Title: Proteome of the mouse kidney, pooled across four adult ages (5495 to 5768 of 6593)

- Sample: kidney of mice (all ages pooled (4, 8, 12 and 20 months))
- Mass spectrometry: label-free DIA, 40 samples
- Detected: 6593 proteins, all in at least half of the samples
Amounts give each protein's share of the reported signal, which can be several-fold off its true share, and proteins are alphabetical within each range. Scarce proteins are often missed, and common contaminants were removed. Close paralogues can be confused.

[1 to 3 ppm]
Gene,Protein name
5430402E10Rik,Predicted gene 14744
Accs,1-aminocyclopropane-1-carboxylate synthase-like protein 1
Adap1,ArfGAP with dual PH domains 1
Adgrl4,Adhesion G protein-coupled receptor L4
Adprm,Manganese-dependent ADP-ribose/CDP-alcohol diphosphatase
Afap1l2,Actin filament-associated protein 1-like 2
Agap1,"Arf-GAP with GTPase, ANK repeat and PH domain-containing protein 1"
Agmat,"Guanidino acid hydrolase, mitochondrial"
Anapc13,Anaphase-promoting complex subunit 13
Anapc7,Anaphase-promoting complex subunit 7
Ap1g2,AP-1 complex subunit gamma-like 2
Aqp7,Aquaporin-7
Arb2a,Cotranscriptional regulator ARB2A
Arhgap10,Rho GTPase-activating protein 10
Armc6,Armadillo repeat-containing protein 6
Asap1,"Arf-GAP with SH3 domain, ANK repeat and PH domain-containing protein 1"
Atp13a3,Polyamine-transporting ATPase 13A3
Atrn,Attractin
Atrx,Transcriptional regulator ATRX
B3GNT2,"N-acetyllactosaminide beta-1,3-N-acetylglucosaminyltransferase 2"
Bag4,BAG family molecular chaperone regulator 4
Bcap29,B-cell receptor-associated protein 29
Bicd2,Protein bicaudal D homolog 2
Bmp2k,BMP-2-inducible protein kinase
Bri3,Membrane protein BRI3
Btnl9,Butyrophilin-like protein 9
Bysl,Bystin
C1galt1c1,C1GALT1-specific chaperone 1
C8a,Complement component C8 alpha chain
Camsap2,Calmodulin-regulated spectrin-associated protein 2
Casp9,Caspase-9
Cbl,E3 ubiquitin-protein ligase CBL
Ccdc134,Coiled-coil domain-containing protein 134
Cd44,CD44 antigen
Cdc16,Cell division cycle protein 16 homolog
Ces2g,Carboxylic ester hydrolase
Cfap36,Cilia- and flagella-associated protein 36
Cfhr1,Complement factor H-related 1
Cfp,Properdin
Chmp7,Charged multivesicular body protein 7
Clec14a,C-type lectin domain family 14 member A
Cln5,Bis(monoacylglycero)phosphate synthase CLN5
Cnnm4,Metal transporter CNNM4
Cnot11,CCR4-NOT transcription complex subunit 11
Cnot7,CCR4-NOT transcription complex subunit 7
Cnrip1,CB1 cannabinoid receptor-interacting protein 1
Cog8,Conserved oligomeric Golgi complex subunit 8
Cops7b,COP9 signalosome complex subunit 7b
Cradd,Death domain-containing protein CRADD
Creb1,Cyclic AMP-responsive element-binding protein 1
Crim1,Cysteine-rich motor neuron 1 protein
Cwc22,Pre-mRNA-splicing factor CWC22 homolog
Cyp24a1,"1,25-dihydroxyvitamin D(3) 24-hydroxylase, mitochondrial"
Cyp4f13,Cytochrome P450 CYP4F13
Cyria,CYFIP-related Rac1 interactor A
Dalrd3,DALR anticodon-binding domain-containing protein 3
Dcaf1,DDB1- and CUL4-associated factor 1
Dcaf7,DDB1- and CUL4-associated factor 7
Dennd1a,DENN domain-containing protein 1A
Dennd6a,Protein DENND6A
Dip2a,Disco-interacting protein 2 homolog A
Dip2b,Disco-interacting protein 2 homolog B
Dipk1a,Divergent protein kinase domain 1A
Dnaaf5,Dynein axonemal assembly factor 5
Dnajb14,DnaJ homolog subfamily B member 14
Dnajc24,DnaJ homolog subfamily C member 24
Dnase2,Deoxyribonuclease-2-alpha
Dock2,Dedicator of cytokinesis protein 2
Ece1,Endothelin-converting enzyme 1
Elp5,Elongator complex protein 5
Erg28,Ergosterol biosynthetic protein 28 homolog
F10,Coagulation factor X
F13b,Coagulation factor XIII B chain
Fadd,FAS-associated death domain protein
Fam3a,Protein FAM3A
Fbxw17,F-box and WD-40 domain protein 17
Fhip1a,FHF complex subunit HOOK-interacting protein 1A
Fmnl2,Formin-like protein 2
Fzd7,Frizzled-7
Gemin6,Gem-associated protein 6
Gm11992,Uncharacterized protein C7orf57 homolog
Gng11,Guanine nucleotide-binding protein G(I)/G(S)/G(O) subunit gamma-11
Gnl3,Guanine nucleotide-binding protein-like 3
Golga1,Golgin subfamily A member 1
Gramd4,GRAM domain-containing protein 4
Gsdme,Gasdermin-E
Gstp2,Glutathione S-transferase P 2
Gulp1,PTB domain-containing engulfment adapter protein 1
Hat1,Histone acetyltransferase type B catalytic subunit
Hcls1,Hematopoietic lineage cell-specific protein
Hk2,Hexokinase-2
Homer1,Homer protein homolog 1
Homer3,Homer protein homolog 3
Hpf1,Histone PARylation factor 1
Hpgd,15-hydroxyprostaglandin dehydrogenase [NAD(+)]
Ifit1,Antiviral innate immune response effector IFIT1
Ifit3,Interferon-induced protein with tetratricopeptide repeats 3
Ighv5-16,Immunoglobulin heavy variable 5-16
Ighv5-17,Immunoglobulin heavy variable 5-17
Ighv7-1,Immunoglobulin heavy variable 7-1
Igkv1-135,Immunoglobulin kappa variable 1-135
Igkv4-55,Immunoglobulin kappa variable 4-55
Igkv9-124,Immunoglobulin kappa chain variable 9-124
IntS13,Integrator complex subunit 13
Ints15,Integrator complex subunit 15
Ints4,Integrator complex subunit 4
Ints6,Integrator complex subunit 6
Ipcef1,Interactor protein for cytohesin exchange factors 1
Ireb2,Iron-responsive element-binding protein 2
Irf6,Interferon regulatory factor 6
Isg20l2,Interferon-stimulated 20 kDa exonuclease-like 2
Itgb8,Integrin beta-8
Kctd17,Potassium channel tetramerisation domain-containing 17
Kptn,KICSTOR complex protein kaptin
Lama1,Laminin subunit alpha-1
Larp4b,La-related protein 4B
Lmo7,LIM domain only 7
Lpin1,Phosphatidate phosphatase LPIN1
Lrrc8c,Volume-regulated anion channel subunit LRRC8C
Ltn1,E3 ubiquitin-protein ligase listerin
Maea,E3 ubiquitin-protein transferase MAEA
Magi1,"Membrane-associated guanylate kinase, WW and PDZ domain-containing protein 1"
Man1a2,"Mannosyl-oligosaccharide 1,2-alpha-mannosidase IB"
Mbd1,Methyl-CpG-binding domain protein 1
Mbd3,Methyl-CpG-binding domain protein 3
Mblac2,Acyl-coenzyme A thioesterase MBLAC2
Med25,Mediator of RNA polymerase II transcription subunit 25
Mepce,7SK snRNA methylphosphate capping enzyme
Mfap2,Microfibrillar-associated protein 2
Mlf2,Myeloid leukemia factor 2
Mras,Ras-related protein M-Ras
Mrm1,"rRNA methyltransferase 1, mitochondrial"
Mrs2,"Magnesium transporter MRS2 homolog, mitochondrial"
Msrb3,"Methionine-R-sulfoxide reductase B3, mitochondrial"
Mta1,Metastasis-associated protein MTA1
Mtarc1,Mitochondrial amidoxime-reducing component 1
Mtfr1,Mitochondrial fission regulator 1
Naa16,"N-alpha-acetyltransferase 16, NatA auxiliary subunit"
Nacc1,Nucleus accumbens-associated protein 1
Nagpa,N-acetylglucosamine-1-phosphodiester alpha-N-acetylglucosaminidase
Nanp,N-acylneuraminate-9-phosphatase
Nat8f2,N-acetyltransferase family 8 member 2
Natd1,Protein NATD1
Ncam1,Neural cell adhesion molecule 1
Ncor1,Nuclear receptor corepressor 1
Nfxl1,"Nuclear transcription factor, X-box-binding-like 1"
Ngp,Neutrophilic granule protein
Nhsl2,NHS-like protein 2
Nifk,MKI67 FHA domain-interacting nucleolar phosphoprotein
Nmd3,60S ribosomal export protein NMD3
Nmt2,Glycylpeptide N-tetradecanoyltransferase 2
Notch2,Neurogenic locus notch homolog protein 2
Nphs1,Nephrin
Npnt,Nephronectin
Npr3,Atrial natriuretic peptide receptor 3
Nr2f6,Nuclear receptor subfamily 2 group F member 6
Nup188,Nucleoporin NUP188
Nup50,Nuclear pore complex protein Nup50
Nxn,Nucleoredoxin
Pacc1,Proton-activated chloride channel
Pcnt,Pericentrin
Pcolce,Procollagen C-endopeptidase enhancer 1
Pcp4l1,Purkinje cell protein 4-like protein 1
Pdcd11,Protein RRP5 homolog
Pdpk1,3-phosphoinositide-dependent protein kinase 1
Peak1,Inactive tyrosine-protein kinase PEAK1
Pex2,Peroxin-2
Phf6,PHD finger protein 6
Pigo,"GPI ethanolamine phosphate transferase 3, catalytic subunit"
Pih1d1,PIH1 domain-containing protein 1
Pkhd1,Fibrocystin
Pld4,5'-3' exonuclease PLD4
Pnpla2,Patatin-like phospholipase domain-containing protein 2
Pnpla7,Patatin-like phospholipase domain-containing protein 7
Pogz,Pogo transposable element with ZNF domain
Pon1,Serum paraoxonase/arylesterase 1
Pop5,Ribonuclease P/MRP protein subunit POP5
Postn,Periostin
Ppip5k1,Inositol hexakisphosphate and diphosphoinositol-pentakisphosphate kinase 1
Ppp1r8,Nuclear inhibitor of protein phosphatase 1
Ppwd1,Peptidylprolyl isomerase domain and WD repeat-containing protein 1
Prkdc,DNA-dependent protein kinase catalytic subunit
Pten,"Phosphatidylinositol 3,4,5-trisphosphate 3-phosphatase and dual-specificity protein phosphatase PTEN"
Ptpn14,Tyrosine-protein phosphatase non-receptor type 14
Pxdn,Peroxidasin homolog
Q0VG49,Uncharacterized protein C15orf61 homolog
Rab11fip2,Rab11 family-interacting protein 2
Rab11fip4,Rab11 family-interacting protein 4
Rab27b,Ras-related protein Rab-27B
Rab31,Ras-related protein Rab-31
Ralbp1,RalA-binding protein 1
Ralgapa1,Ral GTPase-activating protein subunit alpha-1
Ranbp9,Ran-binding protein 9
Rbbp5,Retinoblastoma-binding protein 5
Rbsn,Rabenosyn-5
Rcor1,REST corepressor 1
Repin1,DNA-binding protein REPIN1
Rfc3,Replication factor C subunit 3
Riox2,Ribosomal oxygenase 2
Rnf13,E3 ubiquitin-protein ligase RNF13
Robo2,Roundabout homolog 2
Ropn1l,Ropporin-1-like protein
Rprd2,Regulation of nuclear pre-mRNA domain-containing protein 2
Rwdd4,RWD domain-containing protein 4
Rxra,Retinoic acid receptor RXR-alpha
Sap30bp,SAP30-binding protein
Scaf11,SR-related CTD-associated factor 11
Senp3,Sentrin-specific protease 3
Serpina3m,Serine protease inhibitor A3M
Serpina3n,Serine protease inhibitor A3N
Setd7,Histone-lysine N-methyltransferase SETD7
Sftpb,Pulmonary surfactant-associated protein B
Shb,SH2 domain-containing adapter protein B
Sipa1l1,Signal-induced proliferation-associated 1-like protein 1
Slc23a3,Solute carrier family 23 member 3
Slc25a29,Mitochondrial basic amino acids transporter
Slc25a48,Solute carrier family 25 member 48
Slc30a5,Proton-coupled zinc antiporter SLC30A5
Slc30a6,Zinc transporter 6
Slc35b1,Solute carrier family 35 member B1
Slc35b2,Adenosine 3'-phospho 5'-phosphosulfate transporter 1
Slc51a,Organic solute transporter subunit alpha
Slco1a4,Solute carrier organic anion transporter family member 1A4
Snx14,Sorting nexin-14
Snx30,Sorting nexin-30
Spart,Spartin
Specc1l,Cytospin-A
Srek1,Splicing regulatory glutamine/lysine-rich protein 1
Srgap2,SLIT-ROBO Rho GTPase-activating protein 2
Ssh3,Protein phosphatase Slingshot homolog 3
Stat6,Signal transducer and transcription activator 6
Ston2,Stonin-2
Stxbp4,Syntaxin-binding protein 4
Syde1,Rho GTPase-activating protein SYDE1
Tab1,TGF-beta-activated kinase 1 and MAP3K7-binding protein 1
Tanc2,Protein TANC2
Tbc1d4,TBC1 domain family member 4
Tbk1,Serine/threonine-protein kinase TBK1
Tcaf2,TRPM8 channel-associated factor 2
Terf2,Telomeric repeat-binding factor 2
Tex2,Testis-expressed protein 2
Tfcp2l1,Transcription factor CP2-like protein 1
Thrsp,Thyroid hormone-inducible hepatic protein
Tigar,"Fructose-2,6-bisphosphatase TIGAR"
Tmem165,Putative divalent cation/proton antiporter TMEM165
Tmem175,Endosomal/lysosomal proton channel TMEM175
Tmem88,Transmembrane protein 88
Tnpo2,Transportin-2
Trim7,E3 ubiquitin-protein ligase TRIM7
Tsc2,Tuberin
Tspan2,Tetraspanin-2
Ttc32,Tetratricopeptide repeat protein 32
Ttc39b,Tetratricopeptide repeat protein 39B
Ttc7b,Tetratricopeptide repeat protein 7B
Tuba8,Tubulin alpha-8 chain
Tubb3,Tubulin beta-3 chain
Tyw5,tRNA wybutosine-synthesizing protein 5
Uckl1,Uridine-cytidine kinase-like 1
Upf2,Regulator of nonsense transcripts 2
Uqcc4,Ubiquinol-cytochrome c reductase complex assembly factor 4
Usp25,Ubiquitin carboxyl-terminal hydrolase 25
Uxs1,UDP-glucuronic acid decarboxylase 1
Vwf,von Willebrand factor
Wdr4,tRNA (guanine-N(7)-)-methyltransferase non-catalytic subunit WDR4
Wdr55,WD repeat-containing protein 55
Wwc1,Protein KIBRA
Xab2,Pre-mRNA-splicing factor SYF1
Xiap,E3 ubiquitin-protein ligase XIAP
Xpc,DNA repair protein complementing XP-C cells homolog
Ythdf1,YTH domain-containing family protein 1
Zdhhc17,Palmitoyltransferase ZDHHC17
Zdhhc6,Palmitoyltransferase ZDHHC6
Zfp185,Zinc finger protein 185
Znf787,Zinc finger protein 787